# Protein content of human SU-DIPGXIII diffuse midline glioma cells grown with DMSO vehicle (rows 1–373 of 2613)

SU-DIPGXIII is a patient-derived culture of diffuse midline glioma, a lethal childhood brainstem tumour thought to arise from oligodendrocyte precursor cells. The cells were grown attached to poly-L-ornithine and laminin in serum-free neural stem cell medium with EGF and bFGF. They received DMSO vehicle for 24 hours, serving as the untreated reference for a drug study, and whole-cell proteins were measured by label-free mass spectrometry.

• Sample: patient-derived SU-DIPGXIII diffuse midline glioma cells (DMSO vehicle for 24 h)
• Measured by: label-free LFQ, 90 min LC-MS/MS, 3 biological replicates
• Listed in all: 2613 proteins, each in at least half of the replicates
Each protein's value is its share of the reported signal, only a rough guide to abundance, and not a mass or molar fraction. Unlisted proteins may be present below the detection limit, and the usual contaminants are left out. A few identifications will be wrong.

TMSB4X (Thymosin beta-4) [P62328]: 3.2%; ACTG1 (Actin, cytoplasmic 2) [P63261]: 2.5%; TUBB4B (Tubulin beta-4B chain) [P68371]: 1.8%; TUBA1A/TUBA3D/TUBA3C/… (Tubulin alpha-1A chain) [Q71U36]: 1.8%; VIM (Vimentin) [P08670]: 1.6%; HSP90AB1 (Heat shock protein HSP 90-beta) [P08238]: 1.4%; EEF1A1/EEF1A1P5 (Elongation factor 1-alpha 1) [P68104]: 1.2%; PPIA (Peptidyl-prolyl cis-trans isomerase A) [P62937]: 1.1%; HSPA8 (Heat shock cognate 71 kDa protein) [P11142]: 1%; HSP90AA1 (Heat shock protein HSP 90-alpha) [P07900]: 0.95%.
CFL1 (Cofilin-1) [P23528]: 0.75%; CKB (Creatine kinase B-type) [P12277]: 0.67%; ENO1 (Alpha-enolase) [P06733]: 0.62%; TUBB (Tubulin beta chain) [P07437]: 0.59%; ARHGDIA (Rho GDP-dissociation inhibitor 1) [P52565]: 0.57%; TPM4 (Tropomyosin alpha-4 chain) [P67936]: 0.55%; GAPDH (Glyceraldehyde-3-phosphate dehydrogenase) [P04406]: 0.52%; PRDX1 (Peroxiredoxin-1) [Q06830]: 0.5%; FABP7 (Fatty acid-binding protein, brain) [O15540]: 0.44%; TUBB2B (Tubulin beta-2B chain) [Q9BVA1]: 0.44%.
NME2/NME2P1 (Nucleoside diphosphate kinase B) [P22392]: 0.43%; FASN (Fatty acid synthase) [P49327]: 0.43%; H1-2 (Histone H1.2) [P16403]: 0.41%; HMGB1/HMGB1P1 (High mobility group protein B1) [P09429]: 0.41%; PKM (Pyruvate kinase PKM) [P14618]: 0.41%; GSTP1 (Glutathione S-transferase P) [P09211]: 0.41%; YWHAE (14-3-3 protein epsilon) [P62258]: 0.39%; EIF4A1 (Eukaryotic initiation factor 4A-I) [P60842]: 0.34%; HSP90B1 (Endoplasmin) [P14625]: 0.34%; PRDX3 (Thioredoxin-dependent peroxide reductase, mitochondrial) [P30048]: 0.34%.
HMGCS1 (Hydroxymethylglutaryl-CoA synthase, cytoplasmic) [Q01581]: 0.34%; EEF2 (Elongation factor 2) [P13639]: 0.33%; HSPB1 (Heat shock protein beta-1) [P04792]: 0.33%; ALDOA (Fructose-bisphosphate aldolase A) [P04075]: 0.33%; RPS3A (Small ribosomal subunit protein eS1) [P61247]: 0.32%; UCHL1 (Ubiquitin carboxyl-terminal hydrolase isozyme L1) [P09936]: 0.32%; UBA1 (Ubiquitin-like modifier-activating enzyme 1) [P22314]: 0.31%; HSPD1 (60 kDa heat shock protein, mitochondrial) [P10809]: 0.31%; PEBP1 (Phosphatidylethanolamine-binding protein 1) [P30086]: 0.3%; PARK7 (Parkinson disease protein 7) [Q99497]: 0.3%.
FLNA (Filamin-A) [P21333]: 0.3%; PHGDH (D-3-phosphoglycerate dehydrogenase) [O43175]: 0.29%; ATP5F1B (ATP synthase F(1) complex subunit beta, mitochondrial) [P06576]: 0.28%; NPM1 (Nucleophosmin) [P06748]: 0.28%; RPL38 (Large ribosomal subunit protein eL38) [P63173]: 0.28%; TBCA (Tubulin-specific chaperone A) [O75347]: 0.27%; HINT1 (Adenosine 5'-monophosphoramidase HINT1) [P49773]: 0.27%; EIF5A/EIF5AL1/EIF5A2 (Eukaryotic translation initiation factor 5A-1) [P63241]: 0.27%; S100A4 (Protein S100-A4) [P26447]: 0.27%; MDH2 (Malate dehydrogenase, mitochondrial) [P40926]: 0.26%.
HSP90AB2P (Putative heat shock protein HSP 90-beta 2) [Q58FF8]: 0.26%; RHOA (Transforming protein RhoA) [P61586]: 0.25%; RPS20 (Small ribosomal subunit protein uS10) [P60866]: 0.25%; HNRNPA1/HNRNPA1L3/HNRNPA1L2 (Heterogeneous nuclear ribonucleoprotein A1) [P09651]: 0.24%; PGK1 (Phosphoglycerate kinase 1) [P00558]: 0.24%; RPLP1 (Large ribosomal subunit protein P1) [P05386]: 0.24%; AHCY (Adenosylhomocysteinase) [P23526]: 0.24%; HNRNPA2B1 (Heterogeneous nuclear ribonucleoproteins A2/B1) [P22626]: 0.24%; ATP5F1A (ATP synthase F(1) complex subunit alpha, mitochondrial) [P25705]: 0.24%; DBI (Acyl-CoA-binding protein) [P07108]: 0.23%.
SOD1 (Superoxide dismutase [Cu-Zn]) [P00441]: 0.23%; PTGES3 (Prostaglandin E synthase 3) [Q15185]: 0.22%; NASP (Nuclear autoantigenic sperm protein) [P49321]: 0.22%; DPYSL2 (Dihydropyrimidinase-related protein 2) [Q16555]: 0.22%; MATR3 (Matrin-3) [P43243]: 0.22%; NCL (Nucleolin) [P19338]: 0.21%; MSN (Moesin) [P26038]: 0.21%; HSPE1 (10 kDa heat shock protein, mitochondrial) [P61604]: 0.21%; ACAT2 (Acetyl-CoA acetyltransferase, cytosolic) [Q9BWD1]: 0.21%; SFPQ (Splicing factor, proline- and glutamine-rich) [P23246]: 0.2%.
RPL6 (Large ribosomal subunit protein eL6) [Q02878]: 0.2%; XRCC6 (X-ray repair cross-complementing protein 6) [P12956]: 0.2%; STMN1 (Stathmin) [P16949]: 0.2%; CLIC1 (Chloride intracellular channel protein 1) [O00299]: 0.2%; RPS19 (Small ribosomal subunit protein eS19) [P39019]: 0.2%; RPL8 (Large ribosomal subunit protein uL2) [P62917]: 0.19%; HNRNPU (Heterogeneous nuclear ribonucleoprotein U) [Q00839]: 0.19%; RAN (GTP-binding nuclear protein Ran) [P62826]: 0.19%; ANP32E (Acidic leucine-rich nuclear phosphoprotein 32 family member E) [Q9BTT0]: 0.19%; CALM3/CALM2/CALM1 (Calmodulin-3) [P0DP25]: 0.19%.
CALR (Calreticulin) [P27797]: 0.19%; PDIA6 (Protein disulfide-isomerase A6) [Q15084]: 0.19%; RPSA/RPSA2 (Small ribosomal subunit protein uS2) [P08865]: 0.19%; CCT2 (T-complex protein 1 subunit beta) [P78371]: 0.19%; PARP1 (Poly [ADP-ribose] polymerase 1) [P09874]: 0.19%; APEX1 (DNA repair nuclease/redox regulator APEX1) [P27695]: 0.19%; YWHAZ (14-3-3 protein zeta/delta) [P63104]: 0.19%; CANX (Calnexin) [P27824]: 0.18%; HSPA5 (Endoplasmic reticulum chaperone BiP) [P11021]: 0.18%; SERBP1 (SERPINE1 mRNA-binding protein 1) [Q8NC51]: 0.18%.
MYH9 (Myosin-9) [P35579]: 0.18%; HNRNPD (Heterogeneous nuclear ribonucleoprotein D0) [Q14103]: 0.18%; EEF1D (Elongation factor 1-delta) [P29692]: 0.17%; IDH2 (Isocitrate dehydrogenase [NADP], mitochondrial) [P48735]: 0.17%; EIF3H (Eukaryotic translation initiation factor 3 subunit H) [O15372]: 0.17%; PGD (6-phosphogluconate dehydrogenase, decarboxylating) [P52209]: 0.17%; TUBA1B (Tubulin alpha-1B chain) [P68363]: 0.17%; HMBS (Porphobilinogen deaminase) [P08397]: 0.16%; HNRNPH1 (Heterogeneous nuclear ribonucleoprotein H) [P31943]: 0.16%; RPS7 (Small ribosomal subunit protein eS7) [P62081]: 0.16%.
RPL10A (Large ribosomal subunit protein uL1) [P62906]: 0.16%; CCT3 (T-complex protein 1 subunit gamma) [P49368]: 0.16%; PFN1 (Profilin-1) [P07737]: 0.16%; LGALS1 (Galectin-1) [P09382]: 0.15%; EEF1G (Elongation factor 1-gamma) [P26641]: 0.15%; CCT6A (T-complex protein 1 subunit zeta) [P40227]: 0.15%; NAA10 (N-alpha-acetyltransferase 10) [P41227]: 0.15%; MYL6 (Myosin light polypeptide 6) [P60660]: 0.15%; RPS10 (Small ribosomal subunit protein eS10) [P46783]: 0.15%; RPS25 (Small ribosomal subunit protein eS25) [P62851]: 0.15%.
RPS26/RPS26P11 (Small ribosomal subunit protein eS26) [P62854]: 0.15%; CLTC (Clathrin heavy chain 1) [Q00610]: 0.15%; SYNCRIP (Heterogeneous nuclear ribonucleoprotein Q) [O60506]: 0.15%; VDAC1 (Non-selective voltage-gated ion channel VDAC1) [P21796]: 0.15%; RPS12 (Small ribosomal subunit protein eS12) [P25398]: 0.15%; RBBP4 (Histone-binding protein RBBP4) [Q09028]: 0.15%; GDI2 (Rab GDP dissociation inhibitor beta) [P50395]: 0.14%; SUB1 (Activated RNA polymerase II transcriptional coactivator p15) [P53999]: 0.14%; RPL3 (Large ribosomal subunit protein uL3) [P39023]: 0.14%; PPP2R1A (Serine/threonine-protein phosphatase 2A 65 kDa regulatory subunit A alpha isoform) [P30153]: 0.14%.
VCP (Transitional endoplasmic reticulum ATPase) [P55072]: 0.14%; DDAH1 (N(G),N(G)-dimethylarginine dimethylaminohydrolase 1) [O94760]: 0.14%; SND1 (Staphylococcal nuclease domain-containing protein 1) [Q7KZF4]: 0.14%; PA2G4 (Proliferation-associated protein 2G4) [Q9UQ80]: 0.14%; ILF3 (Interleukin enhancer-binding factor 3) [Q12906]: 0.14%; NAP1L1 (Nucleosome assembly protein 1-like 1) [P55209]: 0.13%; STIP1 (Stress-induced-phosphoprotein 1) [P31948]: 0.13%; KHSRP (Far upstream element-binding protein 2) [Q92945]: 0.13%; ANP32B (Acidic leucine-rich nuclear phosphoprotein 32 family member B) [Q92688]: 0.13%; SEPTIN2 (Septin-2) [Q15019]: 0.13%.
H2BC9/H2BC15/H2BC4/… (Histone H2B type 1-H) [Q93079]: 0.13%; COX5A (Cytochrome c oxidase subunit 5A, mitochondrial) [P20674]: 0.13%; XRCC5 (X-ray repair cross-complementing protein 5) [P13010]: 0.13%; NUMA1 (Nuclear mitotic apparatus protein 1) [Q14980]: 0.13%; CAPZA1 (F-actin-capping protein subunit alpha-1) [P52907]: 0.13%; HSPA1A/HSPA1B (Heat shock 70 kDa protein 1A) [P0DMV8]: 0.13%; PDIA3 (Protein disulfide-isomerase A3) [P30101]: 0.13%; DAZAP1 (DAZ-associated protein 1) [Q96EP5]: 0.13%; RACK1 (Small ribosomal subunit protein RACK1) [P63244]: 0.13%; TMSB15A/TMSB15B/TMSB15C (Thymosin beta-15A) [P0CG34]: 0.13%.
NES (Nestin) [P48681]: 0.12%; TPM3 (Tropomyosin alpha-3 chain) [P06753]: 0.12%; TUBB2A (Tubulin beta-2A chain) [Q13885]: 0.12%; NONO (Non-POU domain-containing octamer-binding protein) [Q15233]: 0.12%; HSPA9 (Stress-70 protein, mitochondrial) [P38646]: 0.12%; UQCRH/UQCRHL (Cytochrome b-c1 complex subunit 6, mitochondrial) [P07919]: 0.12%; RPS2 (Small ribosomal subunit protein uS5) [P15880]: 0.12%; RPS27 (Small ribosomal subunit protein eS27) [P42677]: 0.12%; FDPS (Farnesyl pyrophosphate synthase) [P14324]: 0.12%; VARS1 (Valine--tRNA ligase) [P26640]: 0.12%.
RANBP1 (Ran-specific GTPase-activating protein) [P43487]: 0.12%; ILF2 (Interleukin enhancer-binding factor 2) [Q12905]: 0.12%; COTL1 (Coactosin-like protein) [Q14019]: 0.12%; MYH10 (Myosin-10) [P35580]: 0.12%; DDX5 (Probable ATP-dependent RNA helicase DDX5) [P17844]: 0.12%; RPL7 (Large ribosomal subunit protein uL30) [P18124]: 0.12%; TUBB3 (Tubulin beta-3 chain) [Q13509]: 0.12%; SYAP1 (Synapse-associated protein 1) [Q96A49]: 0.11%; PPA1 (Inorganic pyrophosphatase) [Q15181]: 0.11%; PAICS (Bifunctional phosphoribosylaminoimidazole carboxylase/phosphoribosylaminoimidazole succinocarboxamide synthetase) [P22234]: 0.11%.
TMSB10 (Thymosin beta-10) [P63313]: 0.11%; SEPTIN7 (Septin-7) [Q16181]: 0.11%; RPS5 (Small ribosomal subunit protein uS7) [P46782]: 0.11%; CCT8 (T-complex protein 1 subunit theta) [P50990]: 0.11%; HNRNPM (Heterogeneous nuclear ribonucleoprotein M) [P52272]: 0.11%; PABPC1 (Polyadenylate-binding protein 1) [P11940]: 0.11%; RBBP7 (Histone-binding protein RBBP7) [Q16576]: 0.11%; DYNLL1 (Dynein light chain 1, cytoplasmic) [P63167]: 0.11%; SHMT2 (Serine hydroxymethyltransferase, mitochondrial) [P34897]: 0.11%; P4HB (Protein disulfide-isomerase) [P07237]: 0.11%.
HMGB2 (High mobility group protein B2) [P26583]: 0.11%; RAB14 (Ras-related protein Rab-14) [P61106]: 0.11%; TRIM28 (Transcription intermediary factor 1-beta) [Q13263]: 0.11%; RPL27A (Large ribosomal subunit protein uL15) [P46776]: 0.11%; GNB1 (Guanine nucleotide-binding protein G(I)/G(S)/G(T) subunit beta-1) [P62873]: 0.11%; RPL10 (Large ribosomal subunit protein uL16) [P27635]: 0.11%; CCT7 (T-complex protein 1 subunit eta) [Q99832]: 0.1%; PRDX6 (Peroxiredoxin-6) [P30041]: 0.1%; PRDX2 (Peroxiredoxin-2) [P32119]: 0.1%; RPL23A (Large ribosomal subunit protein uL23) [P62750]: 0.1%.
FUS (RNA-binding protein FUS) [P35637]: 0.1%; RPLP0/RPLP0P6 (Large ribosomal subunit protein uL10) [P05388]: 0.1%; UQCRC1 (Cytochrome b-c1 complex subunit 1, mitochondrial) [P31930]: 0.1%; TUFM (Elongation factor Tu, mitochondrial) [P49411]: 0.1%; PPIB (Peptidyl-prolyl cis-trans isomerase B) [P23284]: 0.1%; PPP1CA (Serine/threonine-protein phosphatase PP1-alpha catalytic subunit) [P62136]: 0.1%; ATIC (Bifunctional purine biosynthesis protein ATIC) [P31939]: 0.1%; FSCN1 (Fascin) [Q16658]: 0.1%; PRDX5 (Peroxiredoxin-5, mitochondrial) [P30044]: 0.1%; PCBP2 (Poly(rC)-binding protein 2) [Q15366]: 0.099%.
CACYBP (Calcyclin-binding protein) [Q9HB71]: 0.099%; VCL (Vinculin) [P18206]: 0.098%; LMNA (Prelamin-A/C) [P02545]: 0.098%; SET (Protein SET) [Q01105]: 0.097%; RAC1/RAC2 (Ras-related C3 botulinum toxin substrate 1) [P63000]: 0.097%; GANAB (Neutral alpha-glucosidase AB) [Q14697]: 0.097%; GLO1 (Lactoylglutathione lyase) [Q04760]: 0.097%; ST13/ST13P5/ST13P4 (Hsc70-interacting protein) [P50502]: 0.097%; RPS8 (Small ribosomal subunit protein eS8) [P62241]: 0.097%; TMPO (Lamina-associated polypeptide 2, isoform alpha) [P42166]: 0.097%.
HMGB3 (High mobility group protein B3) [O15347]: 0.097%; KARS1 (Lysine--tRNA ligase) [Q15046]: 0.095%; PSMD2 (26S proteasome non-ATPase regulatory subunit 2) [Q13200]: 0.095%; ANP32A (Acidic leucine-rich nuclear phosphoprotein 32 family member A) [P39687]: 0.095%; RPS6 (Small ribosomal subunit protein eS6) [P62753]: 0.094%; MAPRE1 (Microtubule-associated protein RP/EB family member 1) [Q15691]: 0.094%; EWSR1 (RNA-binding protein EWS) [Q01844]: 0.093%; ALDH18A1 (Delta-1-pyrroline-5-carboxylate synthase) [P54886]: 0.092%; RPS11 (Small ribosomal subunit protein uS17) [P62280]: 0.092%; RPL12 (Large ribosomal subunit protein uL11) [P30050]: 0.092%.
ALYREF (THO complex subunit 4) [Q86V81]: 0.091%; RPS4X (Small ribosomal subunit protein eS4, X isoform) [P62701]: 0.091%; H1-5 (Histone H1.5) [P16401]: 0.091%; LMNB1 (Lamin-B1) [P20700]: 0.091%; RPL19 (Large ribosomal subunit protein eL19) [P84098]: 0.09%; RPS3 (Small ribosomal subunit protein uS3) [P23396]: 0.09%; RPL7A (Large ribosomal subunit protein eL8) [P62424]: 0.089%; H3C15 (Histone H3.2) [Q71DI3]: 0.088%; RPL15 (Large ribosomal subunit protein eL15) [P61313]: 0.088%; EIF1 (Eukaryotic translation initiation factor 1) [P41567]: 0.088%.
RPL11 (Large ribosomal subunit protein uL5) [P62913]: 0.088%; RPL22 (Large ribosomal subunit protein eL22) [P35268]: 0.087%; DPYSL5 (Dihydropyrimidinase-related protein 5) [Q9BPU6]: 0.086%; DDX3X/DDX3Y (ATP-dependent RNA helicase DDX3X) [O00571]: 0.086%; COX4I1 (Cytochrome c oxidase subunit 4 isoform 1, mitochondrial) [P13073]: 0.085%; QKI (KH domain-containing RNA-binding protein QKI) [Q96PU8]: 0.085%; HNRNPK (Heterogeneous nuclear ribonucleoprotein K) [P61978]: 0.085%; RPS28 (Small ribosomal subunit protein eS28) [P62857]: 0.085%; UBE2N (Ubiquitin-conjugating enzyme E2 N) [P61088]: 0.085%; EIF4G1 (Eukaryotic translation initiation factor 4 gamma 1) [Q04637]: 0.084%.
WDR1 (WD repeat-containing protein 1) [O75083]: 0.084%; G3BP1 (Ras GTPase-activating protein-binding protein 1) [Q13283]: 0.084%; CS (Citrate synthase, mitochondrial) [O75390]: 0.084%; HSD17B4 (Peroxisomal multifunctional enzyme type 2) [P51659]: 0.083%; C1QBP (Complement component 1 Q subcomponent-binding protein, mitochondrial) [Q07021]: 0.083%; YBX1 (Y-box-binding protein 1) [P67809]: 0.083%; DHX9 (ATP-dependent RNA helicase A) [Q08211]: 0.082%; FDFT1 (Squalene synthase) [P37268]: 0.082%; SLIRP (SRA stem-loop-interacting RNA-binding protein, mitochondrial) [Q9GZT3]: 0.082%; TXNDC5 (Thioredoxin domain-containing protein 5) [Q8NBS9]: 0.082%.
VPS4A (Vacuolar protein sorting-associated protein 4A) [Q9UN37]: 0.082%; RPL27 (Large ribosomal subunit protein eL27) [P61353]: 0.081%; FKBP3 (Peptidyl-prolyl cis-trans isomerase FKBP3) [Q00688]: 0.081%; YWHAB (14-3-3 protein beta/alpha) [P31946]: 0.08%; CCT5 (T-complex protein 1 subunit epsilon) [P48643]: 0.08%; DCTPP1 (dCTP pyrophosphatase 1) [Q9H773]: 0.08%; PCMT1 (Protein-L-isoaspartate(D-aspartate) O-methyltransferase) [P22061]: 0.079%; CCT4 (T-complex protein 1 subunit delta) [P50991]: 0.079%; SERPINH1 (Serpin H1) [P50454]: 0.079%; SLC25A6 (ADP/ATP translocase 3) [P12236]: 0.079%.
SSB (Lupus La protein) [P05455]: 0.079%; RPL17 (Large ribosomal subunit protein uL22) [P18621]: 0.078%; PPP1R14B (Protein phosphatase 1 regulatory subunit 14B) [Q96C90]: 0.078%; RPS13 (Small ribosomal subunit protein uS15) [P62277]: 0.077%; RPS14 (Small ribosomal subunit protein uS11) [P62263]: 0.077%; PSMD11 (26S proteasome non-ATPase regulatory subunit 11) [O00231]: 0.077%; ADH5 (Alcohol dehydrogenase class-3) [P11766]: 0.077%; AIFM1 (Apoptosis-inducing factor 1, mitochondrial) [O95831]: 0.077%; PCBP1 (Poly(rC)-binding protein 1) [Q15365]: 0.076%; TCP1 (T-complex protein 1 subunit alpha) [P17987]: 0.076%.
ACLY (ATP-citrate synthase) [P53396]: 0.076%; HDGF (Hepatoma-derived growth factor) [P51858]: 0.075%; HSPA4 (Heat shock 70 kDa protein 4) [P34932]: 0.075%; PDIA4 (Protein disulfide-isomerase A4) [P13667]: 0.075%; IDH1 (Isocitrate dehydrogenase [NADP] cytoplasmic) [O75874]: 0.075%; RPS18 (Small ribosomal subunit protein uS13) [P62269]: 0.074%; SLC3A2 (Amino acid transporter heavy chain SLC3A2) [P08195]: 0.074%; H2AC18/H2AC20 (Histone H2A type 2-A) [Q6FI13]: 0.074%; MAP1B (Microtubule-associated protein 1B) [P46821]: 0.073%; EIF2S3/EIF2S3B (Eukaryotic translation initiation factor 2 subunit 3) [P41091]: 0.073%.
PHB1 (Prohibitin 1) [P35232]: 0.073%; ACOT7 (Cytosolic acyl coenzyme A thioester hydrolase) [O00154]: 0.073%; YWHAQ (14-3-3 protein theta) [P27348]: 0.073%; FUBP1 (Far upstream element-binding protein 1) [Q96AE4]: 0.073%; RPL4 (Large ribosomal subunit protein uL4) [P36578]: 0.072%; OLA1 (Obg-like ATPase 1) [Q9NTK5]: 0.072%; EIF2S1 (Eukaryotic translation initiation factor 2 subunit 1) [P05198]: 0.072%; MARCKS (Myristoylated alanine-rich C-kinase substrate) [P29966]: 0.072%; ATAD3B (ATPase family AAA domain-containing protein 3B) [Q5T9A4]: 0.072%; MTPN (Myotrophin) [P58546]: 0.072%.
RPN2 (Dolichyl-diphosphooligosaccharide--protein glycosyltransferase subunit 2) [P04844]: 0.071%; CPSF6 (Cleavage and polyadenylation specificity factor subunit 6) [Q16630]: 0.071%; CNBP (CCHC-type zinc finger nucleic acid binding protein) [P62633]: 0.071%; PRDX4 (Peroxiredoxin-4) [Q13162]: 0.071%; RAB6A/RAB6B (Ras-related protein Rab-6A) [P20340]: 0.071%; DDX17 (Probable ATP-dependent RNA helicase DDX17) [Q92841]: 0.071%; RPL18 (Large ribosomal subunit protein eL18) [Q07020]: 0.071%; PFDN2 (Prefoldin subunit 2) [Q9UHV9]: 0.07%; MAT2A (S-adenosylmethionine synthase isoform type-2) [P31153]: 0.07%; PRMT1 (Protein arginine N-methyltransferase 1) [Q99873]: 0.07%.
MCM4 (DNA replication licensing factor MCM4) [P33991]: 0.07%; PTBP1 (Polypyrimidine tract-binding protein 1) [P26599]: 0.069%; ANXA6 (Annexin A6) [P08133]: 0.069%; SRSF7 (Serine/arginine-rich splicing factor 7) [Q16629]: 0.069%; ACTR3 (Actin-related protein 3) [P61158]: 0.069%; MAP2K1 (Dual specificity mitogen-activated protein kinase kinase 1) [Q02750]: 0.069%; PHB2 (Prohibitin-2) [Q99623]: 0.068%; ATOX1 (Copper transport protein ATOX1) [O00244]: 0.068%; GNB2 (Guanine nucleotide-binding protein G(I)/G(S)/G(T) subunit beta-2) [P62879]: 0.068%; RCN1 (Reticulocalbin-1) [Q15293]: 0.068%.
RPL13 (Large ribosomal subunit protein eL13) [P26373]: 0.067%; UQCRC2 (Cytochrome b-c1 complex subunit 2, mitochondrial) [P22695]: 0.067%; PSMD6 (26S proteasome non-ATPase regulatory subunit 6) [Q15008]: 0.067%; EIF6 (Eukaryotic translation initiation factor 6) [P56537]: 0.067%; GLUD1/GLUD2 (Glutamate dehydrogenase 1, mitochondrial) [P00367]: 0.067%; GDI1 (Rab GDP dissociation inhibitor alpha) [P31150]: 0.067%; GSPT1 (Eukaryotic peptide chain release factor GTP-binding subunit ERF3A) [P15170]: 0.066%; FKBP4 (Peptidyl-prolyl cis-trans isomerase FKBP4) [Q02790]: 0.066%; RPL24 (Large ribosomal subunit protein eL24) [P83731]: 0.066%; UGGT1 (UDP-glucose:glycoprotein glucosyltransferase 1) [Q9NYU2]: 0.065%.
CDK1 (Cyclin-dependent kinase 1) [P06493]: 0.065%; CAPZB (F-actin-capping protein subunit beta) [P47756]: 0.065%; PTMA (Prothymosin alpha) [P06454]: 0.065%; ATP5PB (ATP synthase peripheral stalk subunit b, mitochondrial) [P24539]: 0.064%; DPYSL3 (Dihydropyrimidinase-related protein 3) [Q14195]: 0.064%; CRIP2 (Cysteine-rich protein 2) [P52943]: 0.064%; PRKCSH (Glucosidase 2 subunit beta) [P14314]: 0.064%; UBE2I (SUMO-conjugating enzyme UBC9) [P63279]: 0.064%; SNRPD1 (Small nuclear ribonucleoprotein Sm D1) [P62314]: 0.063%; PFAS (Phosphoribosylformylglycinamidine synthase) [O15067]: 0.063%.
KPNB1 (Importin subunit beta-1) [Q14974]: 0.063%; GART (Trifunctional purine biosynthetic protein adenosine-3) [P22102]: 0.063%; ANXA5 (Annexin A5) [P08758]: 0.063%; KPNA2 (Importin subunit alpha-1) [P52292]: 0.063%; BTF3 (Transcription factor BTF3) [P20290]: 0.063%; SLC25A3 (Solute carrier family 25 member 3) [Q00325]: 0.062%; SMS (Spermine synthase) [P52788]: 0.062%; SPC24 (Kinetochore protein Spc24) [Q8NBT2]: 0.062%; RPS9 (Small ribosomal subunit protein uS4) [P46781]: 0.062%; RPL9 (Large ribosomal subunit protein uL6) [P32969]: 0.062%.
LRRC59 (Leucine-rich repeat-containing protein 59) [Q96AG4]: 0.062%; DDAH2 (Putative hydrolase DDAH2) [O95865]: 0.062%; QDPR (Dihydropteridine reductase) [P09417]: 0.062%, seen in 2 of 3; GSTO1 (Glutathione S-transferase omega-1) [P78417]: 0.062%; MANF (Mesencephalic astrocyte-derived neurotrophic factor) [P55145]: 0.061%; FH (Fumarate hydratase, mitochondrial) [P07954]: 0.06%; PSMD4 (26S proteasome non-ATPase regulatory subunit 4) [P55036]: 0.06%; RPL5 (Large ribosomal subunit protein uL18) [P46777]: 0.06%; RPL26 (Large ribosomal subunit protein uL24) [P61254]: 0.059%; LUC7L2 (Putative RNA-binding protein Luc7-like 2) [Q9Y383]: 0.059%.
DDX39B (Spliceosome RNA helicase DDX39B) [Q13838]: 0.059%; EIF3G (Eukaryotic translation initiation factor 3 subunit G) [O75821]: 0.059%; BTF3L4 (Transcription factor BTF3 homolog 4) [Q96K17]: 0.059%; SRP9 (Signal recognition particle 9 kDa protein) [P49458]: 0.059%; PCNA (Proliferating cell nuclear antigen) [P12004]: 0.058%; PNMA2 (Paraneoplastic antigen Ma2) [Q9UL42]: 0.058%; HNRNPA0 (Heterogeneous nuclear ribonucleoprotein A0) [Q13151]: 0.058%; PSME2 (Proteasome activator complex subunit 2) [Q9UL46]: 0.058%; SRSF1 (Serine/arginine-rich splicing factor 1) [Q07955]: 0.058%; RPL14 (Large ribosomal subunit protein eL14) [P50914]: 0.058%.
RPL35 (Large ribosomal subunit protein uL29) [P42766]: 0.057%; OTUB1 (Ubiquitin thioesterase OTUB1) [Q96FW1]: 0.057%; G6PD (Glucose-6-phosphate 1-dehydrogenase) [P11413]: 0.057%; ATP5IF1 (ATPase inhibitor, mitochondrial) [Q9UII2]: 0.057%; RPS21 (Small ribosomal subunit protein eS21) [P63220]: 0.057%; RPS17 (Small ribosomal subunit protein eS17) [P08708]: 0.057%; PUF60 (Poly(U)-binding-splicing factor PUF60) [Q9UHX1]: 0.057%; RPS16 (Small ribosomal subunit protein uS9) [P62249]: 0.057%; NME1 (Nucleoside diphosphate kinase A) [P15531]: 0.056%; BUB3 (Mitotic checkpoint protein BUB3) [O43684]: 0.056%.
MTHFD1 (C-1-tetrahydrofolate synthase, cytoplasmic) [P11586]: 0.056%; JPT1 (Jupiter microtubule associated homolog 1) [Q9UK76]: 0.056%; ALDOC (Fructose-bisphosphate aldolase C) [P09972]: 0.056%; RPS15A (Small ribosomal subunit protein uS8) [P62244]: 0.056%; TKT (Transketolase) [P29401]: 0.055%; EBP (3-beta-hydroxysteroid-Delta(8),Delta(7)-isomerase) [Q15125]: 0.055%; SF3B3 (Splicing factor 3B subunit 3) [Q15393]: 0.055%; H4C1 (Histone H4) [P62805]: 0.055%; RPS24 (Small ribosomal subunit protein eS24) [P62847]: 0.055%; EIF4B (Eukaryotic translation initiation factor 4B) [P23588]: 0.055%.
U2AF2 (Splicing factor U2AF 65 kDa subunit) [P26368]: 0.055%; TLN1 (Talin-1) [Q9Y490]: 0.055%; ABRACL (Costars family protein ABRACL) [Q9P1F3]: 0.055%.

Cytoskeletal and chaperone proteins lead the list, as in most cultured cells: thymosin beta-4, cytoplasmic actin, tubulins, vimentin and HSP90. Neural and glial features are also visible, including brain fatty acid-binding protein (FABP7), brain creatine kinase (CKB) and UCHL1. FABP7 marks radial glia and glial precursors.